**ASNA1 ATPase ASNA1 in Macaca fascicularis**

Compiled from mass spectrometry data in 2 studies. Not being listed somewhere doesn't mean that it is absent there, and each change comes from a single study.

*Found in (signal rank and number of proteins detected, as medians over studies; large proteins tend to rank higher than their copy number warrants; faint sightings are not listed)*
- cerebral cortex [#1100 of 5300 (1 study)]
- spinal cord [#1200 of 5200 (1 study)]
- liver [#1300 of 4300 (1 study)]